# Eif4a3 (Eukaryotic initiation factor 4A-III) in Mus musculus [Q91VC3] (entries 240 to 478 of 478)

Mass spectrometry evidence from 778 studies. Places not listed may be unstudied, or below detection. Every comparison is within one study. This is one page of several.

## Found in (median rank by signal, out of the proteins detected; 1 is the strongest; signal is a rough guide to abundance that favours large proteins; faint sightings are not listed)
- cortical projection neurons [#630 of 1400 (1 study)]
- back skin dermis [#720 of 1900 (1 study)]
- peripheral nerve [#910 of 2900 (1 study)]
- cortical astrocytes [#1400 of 6500 (1 study)]
- diaphragm [#1300 of 6100 (1 study)]
- tibialis anterior muscle [#920 of 3000 (1 study)]
- sublingual gland [#1100 of 3900 (1 study)]
- aortic root [#840 of 2400 (1 study)]
- colon secretory progenitor cells [#580 of 1100 (1 study)]
- LSK hematopoietic stem and progenitor cells [#680 of 1500 (1 study)]
- KPK cells [#1000 of 3700 (1 study)]
- submandibular gland [#1100 of 3900 (1 study)]
- kidney tubules [#1400 of 6100 (2 studies, 1300 to 1400)]
- skin fibroblasts [#1300 of 5400 (1 study)]
- colon [#1000 of 3300 (12 studies, middle half 910 to 1200)]
- C2C12 myotubes [#1100 of 3700 (4 studies, 150 to 2100)]
- bone marrow-derived dendritic cells [#950 of 2900 (2 studies, 790 to 1100)]
- pancreas [#1500 of 7000 (3 studies, 1300 to 1800)]
- hippocampal neurons [#1500 of 7300 (2 studies)]
- hippocampal CA pyramidal cell layer [#1100 of 3800 (1 study)]
- subcutaneous white adipose tissue [#1400 of 6100 (3 studies, 370 to 1700)]
- kidney [#1300 of 5100 (25 studies, middle half 1100 to 1600)]
- liver endothelial cells [#1200 of 4100 (1 study)]
- gonadal adipose tissue [#1500 of 6400 (1 study)]
- gonadal white adipocytes [#1600 of 7600 (1 study)]
- adipose tissue [#1500 of 6500 (1 study)]
- dentate gyrus [#1200 of 3800 (2 studies, 1100 to 1200)]
- 3T3-L1 adipocytes [#1100 of 3000 (1 study)]
- striatum [#1500 of 5700 (7 studies, 1100 to 2100)]
- midbrain [#1400 of 5100 (1 study)]
- liver [#1400 of 4900 (79 studies, middle half 1100 to 1600)]
- oocytes and preimplantation embryos [#1000 of 2600 (1 study)]
- cornea [#680 of 1100 (1 study)]
- heart [#1400 of 4600 (19 studies, middle half 1100 to 1900)]
- brain [#1500 of 5200 (40 studies, middle half 1000 to 1700)]
- pulmonary artery smooth muscle cells [#980 of 2200 (1 study)]
- bone marrow-derived macrophages (Mus musculus with Mycobacterium avium) [#970 of 2100 (1 study)]
- hepatocytes [#1500 of 5300 (4 studies, 900 to 2700)]
- muscle [#1300 of 3500 (1 study)]
- cerebral cortex [#1500 of 4800 (14 studies, middle half 1300 to 1800)]
- C2C12 myoblasts [#920 of 1700 (1 study)]
- thalamus [#2100 of 8800 (1 study)]
- full-grown oocytes [#1400 of 3800 (2 studies, 1300 to 1400)]
- tendon [#1400 of 3600 (1 study)]
- mini-oocytes [#1800 of 6000 (1 study)]
- oocytes [#1200 of 2800 (6 studies, 130 to 1600)]
- cortex [#1500 of 4200 (1 study)]
- left atrium [#1700 of 5300 (2 studies, 1400 to 1900)]
- right atrium [#1700 of 5500 (2 studies, 1500 to 1900)]
- brown adipose tissue [#1600 of 4700 (8 studies, middle half 1200 to 1800)]
- 2-cell embryo [#1000 of 1800 (2 studies, 950 to 1000)]
- hippocampus [#1600 of 4500 (34 studies, middle half 1400 to 1900)]
- prostate [#1300 of 3100 (2 studies, 1200 to 1400)]
- circle of Willis [#1500 of 4000 (1 study)]
- cochlea [#870 of 1300 (1 study)]
- kidney abscess (Mus musculus with Staphylococcus aureus) [#1100 of 2100 (1 study)]
- prefrontal cortex [#1900 of 5600 (4 studies, 1100 to 2200)]
- cardiomyocytes [#1900 of 5800 (2 studies, 1400 to 2400)]
- mast cells [#2000 of 6600 (1 study)]
- pericytes [#1800 of 5000 (1 study)]
- cortico-hippocampal neurons [#1600 of 3800 (1 study)]
- heart left ventricle [#1800 of 4600 (4 studies, 920 to 2300)]
- 1-cell embryo [#1300 of 2500 (1 study)]
- right ventricle [#1900 of 4900 (3 studies, 1800 to 2300)]
- colonic mucus [#1100 of 1500 (1 study)]
- superior mesenteric artery [#1300 of 2400 (1 study)]
- lens fiber cells [#1300 of 2300 (1 study)]
- skeletal muscle [#1700 of 3700 (8 studies, middle half 1300 to 2200)]
- motor cortex [#1300 of 2100 (1 study)]
- frontal cortex [#2000 of 5400 (2 studies, 1200 to 2800)]
- astrocytes [#2400 of 6800 (2 studies, 840 to 3900)]
- GT1-7 cells [#1800 of 3700 (1 study)]
- macrophages [#2200 of 5500 (2 studies, 710 to 3700)]
- corpus callosum [#2200 of 5100 (2 studies, 1800 to 2500)]
- soleus muscle [#2100 of 4900 (4 studies, 1200 to 2500)]
- abscess interface (Mus musculus with Staphylococcus aureus) [#1400 of 2200 (1 study)]
- aorta [#2000 of 4400 (3 studies, 1400 to 2100)]
- spinal cord [#1800 of 3400 (4 studies, 1300 to 2200)]
- gastrocnemius muscle [#2000 of 4100 (3 studies, 1000 to 2600)]
- sperm [#2200 of 4600 (2 studies, 1400 to 2900)]
- left ventricle [#2200 of 4900 (4 studies, 1900 to 2400)]
- medial prefrontal cortex [#1600 of 2400 (1 study)]
- muscle-tendon junction [#1900 of 3400 (1 study)]
- saliva [#1700 of 2700 (1 study)]
- blood plasma [#1700 of 2400 (1 study)]
- ventral tegmental area [#2000 of 3200 (1 study)]
- quadriceps muscle [#2100 of 3700 (2 studies, 1400 to 2800)]
- primary hepatocytes [#2500 of 4900 (2 studies, 2400 to 2500)]
- nucleus accumbens [#3000 of 5400 (1 study)]
- hypothalamus [#3400 of 6300 (5 studies, 1400 to 3800)]

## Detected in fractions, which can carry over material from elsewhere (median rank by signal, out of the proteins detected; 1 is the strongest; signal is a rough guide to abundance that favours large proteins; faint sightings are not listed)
- liver, pericentric heterochromatin [#32 of 2100 (1 study)]
- liver, nucleus [#39 of 2800 (1 study)]
- pluripotent stem cells, chromatin [#71 of 5600 (1 study)]
- brain, nucleus [#65 of 3100 (1 study)]
- early differentiated embryonic stem cells, chromatin [#78 of 4200 (1 study)]
- embryonic stem cells, chromatin [#76 of 3400 (6 studies, 50 to 540)]
- embryonic stem cells, nuclear extract [#97 of 3200 (2 studies, 74 to 120)]
- brain, pericentric heterochromatin [#95 of 2800 (1 study)]
- epiblast stem cells, chromatin [#120 of 4000 (1 study)]
- stem cells, chromatin [#130 of 4300 (1 study)]
- embryonic fibroblasts, chromatin gradient fraction 3 [#68 of 990 (1 study)]
- forebrain excitatory neurons, nucleus [#100 of 2100 (1 study)]
- embryonic fibroblasts, chromatin gradient fraction 2 [#100 of 1900 (1 study)]
- leptotene/zygotene spermatocytes, chromatin [#110 of 1700 (1 study)]
- pachytene/diplotene/diakinesis spermatocytes, chromatin [#120 of 2000 (1 study)]
- embryonic fibroblasts, chromatin gradient fraction 4 [#130 of 1900 (1 study)]
- retina, membranes [#230 of 4200 (1 study)]
- C2C12 cells, nucleus [#270 of 5800 (1 study)]
- mesothelial cells, membranes [#290 of 6000 (1 study)]
- retina outer nuclear layer, outer nuclear layer [#240 of 3200 (1 study)]
- Neuro-2a cells, insoluble fraction [#140 of 800 (1 study)]
- neocortex, polysomes [#220 of 2000 (1 study)]
- pancreas, soluble fraction [#310 of 4000 (1 study)]
- hepatic stellate cells, membranes [#310 of 3900 (1 study)]
- E0771 LM2 cells, plasma membrane [#310 of 3300 (1 study)]
- embryonic stem cells, cytosol [#340 of 3300 (1 study)]
- brain microvessels, microvascular fragments [#570 of 9100 (1 study)]
- bone marrow, membranes [#550 of 8500 (1 study)]
- bone marrow, cytoplasm [#520 of 7300 (1 study)]
- J774 macrophages, light membranes [#340 of 3100 (1 study)]
- embryonic stem cells, nucleus [#430 of 4200 (3 studies, 180 to 550)]
- mesothelial cells, cytosol [#440 of 4200 (1 study)]
- bone marrow neutrophils, neutrophil extracellular traps [#460 of 4600 (1 study)]
- gastrocnemius muscle, soluble fraction [#470 of 4300 (1 study)]
- SCLC cells, extracellular vesicles [#370 of 2300 (1 study)]
- bone marrow neutrophils, neutrophil extracellular traps (Mus musculus with SFTS virus) [#520 of 4200 (1 study)]
- small intestine, extracellular vesicles [#250 of 900 (1 study)]
- Engelbreth-Holm-Swarm sarcoma, extracellular matrix [#340 of 1600 (1 study)]
- cortical neuron soma, soma [#650 of 5800 (1 study)]
- small intestinal epithelial cells, membranes [#690 of 6400 (1 study)]
- splenic dendritic cells, plasma membrane [#330 of 1400 (1 study)]
- neocortex, 80S ribosomes [#440 of 2200 (1 study)]
- MIN6 cells, extracellular vesicles [#300 of 1100 (1 study)]
- lung, extracellular vesicles [#560 of 3600 (1 study)]
- testis, 80S ribosomes [#350 of 1400 (1 study)]
- cultured cancer cell lines, extracellular vesicles [#380 of 1400 (1 study)]
- hepatic stellate cells, cytosol [#580 of 3100 (1 study)]
- iKras PDAC cells, OOPS organic phase [#560 of 2600 (1 study)]
- small intestinal epithelial cells, cytosol [#770 of 4900 (1 study)]
- frontal cortex, synaptosomes [#610 of 3000 (1 study)]
- macrophages, ribosomes [#430 of 1400 (1 study)]
- dental epithelium, nucleus [#510 of 2000 (1 study)]
- embryonic stem cells, mitotic chromosomes [#670 of 3100 (1 study)]
- GT1-7 cells, mitochondria [#730 of 3400 (1 study)]
- T-cell blasts, exosomes [#810 of 3500 (1 study)]
- spinal cord, insoluble fraction [#850 of 3800 (1 study)]
- RAW264.7 cells, phagosomes [#740 of 2800 (1 study)]
- brown adipose tissue, mitochondria [#930 of 4300 (1 study)]
- C2C12 cells, cytoplasm [#1200 of 6900 (1 study)]
- retina photoreceptor segments, photoreceptor segments [#790 of 3000 (1 study)]
- heart, membranes [#1000 of 4900 (1 study)]
- MH-S cells, extracellular vesicles [#1000 of 4300 (1 study)]
- T-cell blasts, T-cell immunological synaptosomes [#920 of 3300 (1 study)]
- liver, membranes [#950 of 3500 (1 study)]
- brain and spinal cord, myelin [#1300 of 4400 (1 study)]
- cerebral cortex, synaptoneurosomes [#1800 of 8600 (1 study)]
- liver, nuclear extract [#1600 of 6500 (1 study)]
- striatum, synaptosomes [#1800 of 7800 (1 study)]
- brain endothelial cells, extracellular vesicles [#1400 of 4900 (1 study)]
- kidney, nuclear extract [#1800 of 7200 (1 study)]
- lung, nuclear extract [#2100 of 7400 (1 study)]
- cerebral cortex, cytosol [#2200 of 8200 (1 study)]
- hippocampus, cytosol [#2200 of 7800 (1 study)]

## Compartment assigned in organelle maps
- nucleus [liver, RAW264.7 cells]
- nucleus, non-chromatin [E14TG2a cells]

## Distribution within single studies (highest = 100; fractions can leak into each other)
- thymus 100, spleen 60, lung 56, kidney 9
- blastocyst 100, morula 77, 8-cell embryo 69, 4-cell embryo 51, down to late 1-cell embryo 32
- liver pericentric heterochromatin 100, liver nucleus 59, brain nucleus 41, brain pericentric heterochromatin 24
- microglia 100, cultured microglia 55, BV-2 cells 49
- small intestine 100, bone marrow 90, large intestine 79, spleen 71, down to skeletal muscle 35
- paw skin 100, dorsal root ganglion 57, dorsal spinal cord 56, sciatic nerve 45
- fractions of neural stem cells: nucleus 100, whole 23, cytosol 22
- rod photoreceptors 100, cone photoreceptors 75, retina 37
- fractions of 4T1 cells: small extracellular vesicles 100, blebbisomes 96, large extracellular vesicles 65, 2800 g pellet 24, down to motile vesicles 11

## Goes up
- blastocyst vs full-grown oocyte [blastocysts from C57BL/6J female x PWK/PhJ male mice, cultured in vitro from 8-cell embryos vs full-grown oocytes of C57BL/6J female mice]: 3.6× (n=2)
- mTOR inhibitor (5 days) vs normal E4.5 [single pre-implantation mouse embryos]: 1.5× (n=4)
- sorafenib vs DMSO [C2C12 mouse myotubes]: 1.5× (n=3)
- ZNG1 mutant vs wild type, both with Beng50 [cultured mouse cells with mutant ZNG1 vs cultured mouse cells with wild-type ZNG1]: 1.9× (n=4)
- 4 weeks high-fat diet then 4 weeks chow vs 8 weeks regular chow [epididymal visceral white adipose tissue of mice]: 4× (n=5)
- unilateral ureteral obstruction vs sham operation [kidney of adult mice]: 2.5× (n=5)
- SEKI melanoma xenograft cachexia vs tumour-free controls, females [liver of BALB/c nude mice]: 1.3× (n=2)
- osmotic stress (sucrose 450 mosm/L, 24 h) vs control medium, both mock transfected [mouse embryonic fibroblast (MEF) cells]: 1.6× (n=5)
- 24 h 2D culture of primary hepatocytes vs whole liver [primary hepatocytes isolated from liver of adult male C57BL/6NTac mice and 2D-cultured vs liver of adult male C57BL/6NTac mice]: 2.6× (n=8)
- Pkp2 conditional knockout vs control [right ventricle of mice]: 1.5× (n=5)
- spared nerve injury vs sham surgery, 14 days after [sciatic nerve of 4-week-old male mice]: 1.5× (n=6)
- early diplotene vs late pachytene spermatocytes [sorted male germ cells from mouse testis]: 1.6× (n=3)

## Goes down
- 4 weeks vs 1 week of age [brain of C57BL/6J mice]: 1.7× (n=9)
- Elp3 knockout vs control, both with 50 nM rapamycin [mouse EPP2 pancreatic cancer cells with doxycycline-induced Cas9]: 1.5× (n=5)
- 50 nM rapamycin (40 h) vs DMSO in Ctu1 knockout cells [mouse EPP2 pancreatic cancer cells with doxycycline-induced Cas9]: 1.5× (n=5)
- high-fat diet-induced obesity vs chow-fed control [inguinal white adipose tissue of adult male C57BL/6J mice]: 3.1× (n=5)
- 4 weeks vs 1 week of age [kidney of C57BL/6J mice]: 1.7× (n=10)
- postnatal day 5 vs day 2 [oocytes isolated from mouse ovaries]: 1.7× (n=6)
- Mycobacterium abscessus infection vs uninfected [microvesicles isolated from culture medium of mouse RAW 264.7 macrophages]: 1.9× (n=3)
- rd10 retinal degeneration vs wild type [retinas of young adult C57BL/6J mice raised in the dark until P28 then in cyclic light]: 1.8× (n=6)

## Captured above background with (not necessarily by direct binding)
- PKA phospho-substrate antibody pull-down vs IgG control [anti-PKA phospho-substrate (RRXS/T) pull-downs from wild-type mouse brain]: quantified only in PKA substrate IP (n=4)
- IRSp53-GFP pull-down vs GFP alone, both untreated [anti-GFP pull-downs from mouse CAD cells]: quantified only in IRSp53 untreated (n=5)
- anti-Menin pull-down vs control IgG pull-down [cerebral cortex of E18.5 mouse embryos]: 5.6× (n=2)
- emGFP-RBM15 pull-down (doxycycline-induced) vs uninduced control pull-down [anti-GFP pull-downs from nuclear extracts of mouse embryonic stem cells carrying inducible emGFP-RBM15]: 10× (n=2)
- FLAG-Eif4a2 isoform 1 pull-down vs empty FLAG vector [anti-FLAG pull-downs from Eif4a2-knockout mouse embryonic stem cells]: 83× (n=3)
- FLAG-Eif4a2 PTC pull-down vs empty FLAG vector [anti-FLAG pull-downs from Eif4a2-knockout mouse embryonic stem cells]: 4.8× (n=3)
- Morc3-3xFLAG pull-down vs untagged control pull-down [anti-FLAG pull-downs from crosslinked chromatin of mouse embryonic stem cells]: quantified only in Morc3-FLAG (n=3)
- KLF5 antibody pull-down vs IgG control [anti-KLF5 and control IgG immunoprecipitations from mouse E14 embryonic stem cells]: 6.5× (n=3)
- TRF2 ChIP vs IgG ChIP [ChIP pull-downs of crosslinked chromatin from mouse liver]: 8× (n=4)
- pSer2-RNAPII pull-down vs IgG control [anti-pSer2-RNAPII immunoprecipitates from mouse embryonic fibroblasts vs anti-IgG control immunoprecipitates from mouse embryonic fibroblasts]: 4.5× (n=3)
- anti-ARGLU1 pull-down vs IgG, both vehicle-treated [RIME antibody pull-downs from mouse Neuro-2a cells]: 5.1× (n=2)
- anti-ARGLU1 pull-down vs IgG, both dexamethasone-treated [RIME antibody pull-downs from mouse Neuro-2a cells]: 2.9× (n=2)
- wild-type SFPQ pull-down vs empty vector [co-immunoprecipitations from mouse N2A cells expressing HA-tagged human SFPQ variants or empty vector]: 2.3× (n=4)
- altSFPQ pull-down vs empty vector [co-immunoprecipitations from mouse N2A cells expressing HA-tagged human SFPQ variants or empty vector]: 2.1× (n=4)
- FLAG-Trnp1 pull-down vs untagged Trnp1 control [anti-FLAG pull-downs from nuclear extracts of mouse P19 cells expressing Trnp1]: 2.1× (n=3)
- Zbtb2-AVI pull-down vs no-bait control pull-down [streptavidin pull-downs from nuclear lysates of mouse TNG-A embryonic stem cells lacking Zbtb2 and Zbtb25, with BirA]: quantified only in Zbtb2-AVI (n=3)
- KLF5 antibody pull-down vs IgG control [anti-KLF5 and control IgG immunoprecipitations from mouse trophoblast stem cells]: 3.2× (n=3)

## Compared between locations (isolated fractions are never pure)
- MoVes vs small EVs [extracellular vesicles from mouse 4T1 breast cancer cells]: 8.4× lower (n=3)
- MoVes vs large EVs [extracellular vesicles from mouse 4T1 breast cancer cells]: 7× lower (n=3)
- brain capillary fraction vs whole brain lysate [Mus musculus]: 2.3× higher (n=4)
- isolated brain endothelial cells vs full brain tissue [Mus musculus]: 2.5× higher (n=4)
- cerebellum vs frontal cortex [Mus musculus]: 1.8× higher (n=8)
- dentate gyrus granule cells vs CA pyramidal cells [Mus musculus]: 2× higher (n=2)
- left atrium vs left ventricle [heart tissue of mice]: 1.6× higher (n=3)
- lung vs kidney [Mus musculus]: 4.9× higher (n=3)
- lung vs liver, ZT7 [Mus musculus nuclear extract]: 2.3× lower (n=3)
- nucleus vs whole cell input [mouse neural stem cells]: 4.5× higher (n=4)
- nucleus vs cytosol [mouse neural stem cells]: 4.5× higher (n=4)
- outer nuclear layer vs photoreceptor segments, in control mice [Mus musculus]: 3.9× higher (n=6)
- right atrium vs right ventricle [heart tissue of mice]: 1.6× higher (n=3)
- TIS vs parental cell lysate [Mus musculus T-cell blasts]: 7.9× lower (n=3)
- exosomes vs parental cell lysate [Mus musculus T-cell blasts]: 4.4× lower (n=3)
- TIS vs parental cell lysate [Mus musculus T-cell blasts]: 2.7× lower (n=3)
- exosomes vs parental cell lysate [Mus musculus T-cell blasts]: 2.9× lower (n=3)
- tendon vs central muscle [soleus muscle of mice, dissected into parts]: 2.5× higher (n=4)
- tendon vs muscle-tendon junction [soleus muscle of mice, dissected into parts]: 2× higher (n=4)

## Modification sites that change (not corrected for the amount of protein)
- S12 phosphorylation (Q91VC3): JAK2 V617F vs wild-type JAK2, both untreated [mouse Ba/F3 pro-B cells expressing JAK2]: 2.1× higher (n=4)
- S12 phosphorylation (Q91VC3): EPO vs untreated, wild-type JAK2 [mouse Ba/F3 pro-B cells expressing JAK2]: 3× higher (n=4)
- S12 phosphorylation (Q91VC3): ruxolitinib and EPO vs EPO alone, wild-type JAK2 [mouse Ba/F3 pro-B cells expressing JAK2]: 2× lower (n=4)
- S12 phosphorylation (Q91VC3): quizartinib (24 h) vs untreated [mouse Ba/F3 cells expressing FLT3-ITD with the insertion in the juxtamembrane domain]: 1.8× lower (n=4)
- S12 phosphorylation (Q91VC3): HBSS starvation (1 h) vs fed DMEM, in ULK1-re-expressing cells [ULK1/ULK2 double knockout mouse embryonic fibroblasts]: 1.8× lower (n=5)
- S12 phosphorylation (Q91VC3): etoposide (0.5 µM, 4 h) vs untreated [mouse embryonic stem cells grown in SILAC medium]: 3.4× lower (n=2)
- S12 phosphorylation (Q91VC3): day 3 vs day 1 after plating, wild-type Erk1 [mouse NIH3T3 cell clones stably expressing human Erk1]: 3.9× lower (n=3)
- S12 phosphorylation (Q91VC3): day 3 vs day 1 after plating, Erk1 R84H [mouse NIH3T3 cell clones stably expressing human Erk1]: 3× lower (n=3)
- T163 phosphorylation (Q91VC3): HBSS starvation (1 h) vs fed DMEM, in ULK1-re-expressing cells [ULK1/ULK2 double knockout mouse embryonic fibroblasts]: 1.6× higher (n=5)